Mus musculus Tut4, Terminal uridylyltransferase 4 [B2RX14]

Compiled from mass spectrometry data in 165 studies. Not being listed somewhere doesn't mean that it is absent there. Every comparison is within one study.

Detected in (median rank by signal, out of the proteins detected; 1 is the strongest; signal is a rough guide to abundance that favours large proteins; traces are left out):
* calvaria; #140 of 4600 (1 study)
* B cells; #970 of 6800 (2 studies, 320 to 1600)
* embryo head; #1000 of 7400 (1 study)
* lymph node T cells; #1000 of 7000 (1 study)
* activated splenocytes; #920 of 5000 (1 study)
* posterior presomitic mesoderm; #1100 of 7400 (1 study)
* anterior presomitic mesoderm; #1200 of 7500 (1 study)
* somites; #1200 of 7500 (1 study)
* pelvis; #1200 of 6100 (1 study)
* Th17 cells; #1200 of 6000 (1 study)
* cortical GFP-negative cells; #1100 of 4700 (1 study)
* spleen B cells; #1300 of 5900 (2 studies, 1200 to 1500)
* T-cell blasts; #1200 of 4100 (1 study)
* B16 cells; #1400 of 5600 (1 study)
* spermatocytes; #1600 of 7000 (1 study)
* CGR8 cells; #1500 of 6000 (1 study)
* iKras PDAC cells; #1400 of 5100 (1 study)
* forearm bone; #1600 of 6400 (1 study)
* femur; #1600 of 6200 (1 study)
* bone marrow pro/pre-B cells; #1300 of 4200 (1 study)
* activated CD4+ T cells; #1600 of 4600 (2 studies, 1200 to 1900)
* ML-1 cells; #1900 of 7000 (1 study)
* activated B cells; #2000 of 7800 (2 studies, 1600 to 2500)
* retinal progenitor cells; #1600 of 4700 (1 study)
* tail tendon; #1100 of 2300 (1 study)
* B16-F10 cells; #2000 of 7400 (1 study)
* Th2 cells; #2100 of 7200 (2 studies, 1700 to 2600)
* neural stem cells; #2100 of 6200 (2 studies, 1500 to 2700)
* lung fibroblasts; #2300 of 7100 (1 study)
* immortalized bone marrow-derived macrophages; #1800 of 4400 (1 study)
* CD4+ T cells; #2500 of 7100 (6 studies, 1700 to 3900)
* blood progenitor cells; #2700 of 8300 (1 study)
* head; #2200 of 5800 (1 study)
* lung tumor; #2000 of 4400 (1 study)
* cardiomyocytes; #2200 of 5500 (1 study)
* naive CD4+ T cells; #1900 of 4200 (2 studies, 1800 to 2100)
* MIN6 cells; #2800 of 8300 (1 study)
* natural killer cells; #2200 of 4600 (1 study)
* LLC cells; #2400 of 5500 (1 study)
* ovary; #2800 of 6900 (2 studies, 2500 to 3000)
* naive CD8+ T cells; #2300 of 4700 (2 studies, 2200 to 2400)
* neocortex; #2400 of 5100 (1 study)
* embryonic stem cells; #2600 of 5900 (12 studies, middle half 2100 to 3400)
* T cells; #2800 of 6800 (2 studies, 2500 to 3200)
* primary neurons; #3400 of 9200 (1 study)
* spermatogonia; #2800 of 5900 (2 studies, 2600 to 2900)
* glomeruli; #3600 of 9700 (1 study)
* round spermatids; #3100 of 7000 (1 study)
* cytotoxic T cells; #3000 of 6600 (5 studies, 1000 to 3800)
* embryo; #2800 of 5700 (1 study)
* bone marrow inflammatory monocytes; #3100 of 6700 (1 study)
* gastruloids; #2700 of 5000 (1 study)
* testis; #3200 of 7200 (3 studies, 2700 to 5100)
* γδT17 cells; #3000 of 6100 (1 study)
* podocytes; #3300 of 7400 (1 study)
* retina; #3000 of 6100 (3 studies, 790 to 3900)
* CD8+ T cells; #3200 of 6700 (11 studies, middle half 2200 to 3800)
* lineage-negative bone marrow cells; #2500 of 4000 (1 study)
* muscle stem cells; #3300 of 6900 (1 study)
* BV-2 cells; #3600 of 7100 (2 studies, 2700 to 4400)
* immortalized macrophages; #3000 of 4900 (1 study)
* striatum; #4000 of 8800 (1 study)
* pancreatic epithelial cells; #3200 of 5400 (1 study)
* brown adipose tissue; #3000 of 4700 (1 study)
* peritoneal exudate cells; #3000 of 4700 (1 study)
* embryonic cerebral cortex; #3400 of 6200 (2 studies, 3400 to 3500)
* preMegE bone marrow progenitors; #2900 of 4200 (1 study)
* colon; #4300 of 9400 (2 studies, 2300 to 6300)
* spinal cord neural stem cells; #3300 of 5400 (1 study)
* NIH-3T3 cells; #3400 of 5700 (1 study)
* marginal zone B cells; #3200 of 4900 (1 study)
* splenic marginal zone B cells; #3200 of 4900 (1 study)
* cortical neurons (Mus musculus with West Nile virus); #3200 of 4800 (1 study)
* peritoneal mast cells; #3200 of 4700 (1 study)
* bone marrow-derived macrophages; #4200 of 8000 (2 studies, 2700 to 5700)
* neuroblastoma tumor; #4300 of 8200 (2 studies, 4000 to 4700)
* Neuro-2a cells; #4100 of 7200 (2 studies, 3700 to 4500)
* thymus; #4300 of 7900 (2 studies, 4100 to 4400)
* cortical neurons; #3600 of 5500 (3 studies, 2600 to 4600)
* embryonic fibroblasts; #4200 of 6900 (7 studies, 2000 to 5900)
* liver; #4200 of 6900 (12 studies, middle half 2900 to 5000)
* spleen; #4600 of 8200 (6 studies, 2500 to 5300)
* liver sinusoidal endothelial cells; #4200 of 6500 (1 study)
* Ba/F3 cells; #4000 of 5700 (1 study)
* cardiac outflow tract; #4200 of 6200 (1 study)
* hematopoietic progenitor cells; #4400 of 6600 (1 study)
* pancreatic islets; #5100 of 8500 (2 studies, 4600 to 5500)
* lung; #5400 of 9100 (2 studies, 5400 to 5500)
* fibroblasts; #5100 of 7900 (1 study)
* kidney; #5100 of 7800 (4 studies, 4500 to 5700)
* IMG microglial cells; #5100 of 7700 (2 studies, 5000 to 5100)
* hippocampal neurons; #5100 of 8000 (1 study)
* pluripotent stem cells; #4900 of 7000 (1 study)
* spinal cord macrophages; #5400 of 8400 (1 study)
* hepatocytes; #5300 of 7700 (2 studies, 5300 to 5400)

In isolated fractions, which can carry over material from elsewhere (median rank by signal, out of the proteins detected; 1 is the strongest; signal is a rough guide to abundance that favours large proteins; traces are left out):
* bone marrow neutrophils, neutrophil extracellular traps (Mus musculus with SFTS virus); #160 of 4200 (1 study)
* T-cell blasts, exosomes; #610 of 3100 (1 study)
* T-cell blasts, T-cell immunological synaptosomes; #820 of 3300 (1 study)
* stem cells, chromatin; #1200 of 4600 (1 study)
* bone marrow neutrophils, neutrophil extracellular traps; #1300 of 4600 (1 study)

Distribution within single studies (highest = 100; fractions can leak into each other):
* fractions of neural stem cells: cytosol 100, whole 63, nucleus 23

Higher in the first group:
* LPS (6 h) vs untreated [immortalized mouse macrophages (wild type)]: 1.7× (n=3)
* LPS (24 h) vs untreated [immortalized mouse macrophages (wild type)]: 1.6× (n=3)
* wild-type Citrobacter rodentium infection vs uninfected [intestinal epithelial cells isolated from the colon of mice]: 1.5× (n=2)
* 4 weeks vs 1 week of age [kidney of C57BL/6J mice]: 1.8× (n=10)
* Slc6a6 (TauT) knockout vs wild type [Lin-negative leukemia stem cells sorted from spleens of leukemic mice]: 2.4× (n=5)
* IL-4 vs untreated [cultured primary mouse mast cells]: 1.6× (n=4)
* IgE and IL-4 vs untreated [cultured primary mouse mast cells]: 1.6× (n=4)
* Ddx41 KI/KI knock-in vs wild type [retina of mice]: 2.1× (n=3)

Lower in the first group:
* activated vs naive [primary B cells from mouse lymph nodes]: 3× (n=3)
* anti-IgM (40 h) vs naive [B cells purified from lymph nodes of adult C57BL/6 mice]: 1.5× (n=3)
* anti-IgM + anti-CD40 (40 h) vs naive [B cells purified from lymph nodes of adult C57BL/6 mice]: 1.6× (n=3)
* anti-IgM + anti-CD40 + IL-4 (40 h) vs naive [B cells purified from lymph nodes of adult C57BL/6 mice]: 1.9× (n=3)
* CD3/CD28 activation for 24 h vs non-stimulated, empty vector [primary CD4+ T cells from mice transduced with an empty vector]: 2.1× (n=4)
* CD3/CD28 activation for 48 h vs non-stimulated, empty vector [primary CD4+ T cells from mice transduced with an empty vector]: 2.3× (n=4)
* CYLD-deficient vs wild-type, day 4 of reprogramming [mouse embryonic fibroblasts and early iPSC colonies during reprogramming with Yamanaka factors]: quantified only in WT day 4 (n=3)
* Tut4/7 knockout vs wild type, both DMSO-treated [Meis1/Hoxa9-transformed mouse leukemic cells]: 16× (n=4)
* IFN-γ activation vs resting [phagosomes isolated from RAW264.7 mouse macrophages]: 2.9× (n=3)
* early pachytene vs zygotene spermatocytes [sorted male germ cells from mouse testis]: 1.6× (n=3)

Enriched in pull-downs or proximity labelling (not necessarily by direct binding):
* Advillin-Cre TurboID vs Cre-negative control, both given biotin water [streptavidin pull-downs from L3-L5 dorsal root ganglia of adult mice fed biotin water]: quantified only in TurboID neurons (n=8)
* HRP-coated E. coli phagosome labeling vs unlabeled E. coli control [phagosome lumen proximity-labeling pull-downs from immortalized mouse bone marrow-derived macrophages]: quantified only in HRP E. coli (n=3)
* Biotin-pd7SK pull-down vs scrambled Biotin-scr control [streptavidin pull-downs with biotinylated RNA oligonucleotides from lysate of mouse NSC-34 cells]: 16× (n=3)

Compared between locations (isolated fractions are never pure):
* BFP-positive vs reporter-negative cells [FACS-sorted cells from mouse embryonic stem cell-derived gastruloids]: 1.8× lower (n=3)
* nucleus vs whole cell input [mouse neural stem cells]: 2.8× lower (n=4)
* nucleus vs cytosol [mouse neural stem cells]: 4.5× lower (n=4)
* exosomes vs parental cell lysate [Mus musculus T-cell blasts]: 5× higher (n=3)
* TIS vs parental cell lysate [Mus musculus T-cell blasts]: 4.7× higher (n=3)
* exosomes vs parental cell lysate [Mus musculus T-cell blasts]: 2.8× lower (n=3)

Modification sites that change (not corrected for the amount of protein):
* S131 phosphorylation (B2RX14): MEK inhibitor vs DMSO [mouse Ba/F3 pro-B cells expressing JAK2 V617F]: 1.7× lower (n=4)
* S131 phosphorylation (B2RX14): high KCl (56 mM, 5 min) vs low KCl (5.6 mM, 5 min) [cultured hippocampal neurons from mouse embryos (DIV21)]: 1.7× lower (n=4)
* S176 phosphorylation (B2RX14): insulin (100 nM, 10 min) vs no insulin, in control cells [mouse 3T3-L1 adipocytes differentiated in culture]: 2× higher (n=6)
* S176 phosphorylation (B2RX14): insulin (100 nM, 10 min) vs no insulin, in dexamethasone-treated cells [mouse 3T3-L1 adipocytes differentiated in culture]: 1.8× higher (n=4)
* S176 phosphorylation (B2RX14): insulin (100 nM, 10 min) vs no insulin, in MPQ-treated cells [mouse 3T3-L1 adipocytes differentiated in culture]: 2.1× higher (n=4)
* S176 phosphorylation (B2RX14): insulin (100 nM, 10 min) vs no insulin, in antimycin A-treated cells [mouse 3T3-L1 adipocytes differentiated in culture]: 1.6× higher (n=4); this study has 2 more such comparisons
* S176 phosphorylation (B2RX14): JAK2 V617F vs wild-type JAK2, both untreated [mouse Ba/F3 pro-B cells expressing JAK2]: 2.7× higher (n=4)
* S176 phosphorylation (B2RX14): quizartinib (24 h) vs untreated [mouse Ba/F3 cells expressing FLT3-ITD with the insertion in the juxtamembrane domain]: 2.6× lower (n=4)
* S176 phosphorylation (B2RX14): quizartinib (24 h) vs untreated [mouse Ba/F3 cells expressing FLT3-ITD with the insertion in the tyrosine kinase domain]: 3.1× lower (n=4)
* S176 phosphorylation (B2RX14): 4OHT induction of cRAF-ErT2 (2 h) vs non-induced, both with DMSO [Erk1-knockout, Erk2-null mouse embryonic stem cells expressing analogue-sensitive Erk2 Q103A and inducible cRAF-ErT2]: 2.6× higher (n=3)
* S176 phosphorylation (B2RX14): 1-NM-PP1 vs DMSO pretreatment, both with 4OHT induction [Erk1-knockout, Erk2-null mouse embryonic stem cells expressing analogue-sensitive Erk2 Q103A and inducible cRAF-ErT2]: 1.6× lower (n=3)
* S176 phosphorylation (B2RX14): Fgfr2 lacking exon 18 overexpression vs GFP [mouse NMuMG mammary epithelial cells stably expressing the indicated construct]: 2.1× higher (n=4)
* S176 phosphorylation (B2RX14): Fgfr2 lacking exon 18 vs full-length Fgfr2 [mouse NMuMG mammary epithelial cells stably expressing the indicated construct]: 1.5× higher (n=4)
* S176 phosphorylation (B2RX14): Fgfr2 lacking exon 18 fused to Bicc1 vs full-length Fgfr2 fused to Bicc1 [mouse NMuMG mammary epithelial cells stably expressing the indicated construct]: 1.8× higher (n=3)
* T118 phosphorylation (B2RX14): high KCl (56 mM, 5 min) vs low KCl (5.6 mM, 5 min) [cultured hippocampal neurons from mouse embryos (DIV21)]: 1.3× higher (n=4)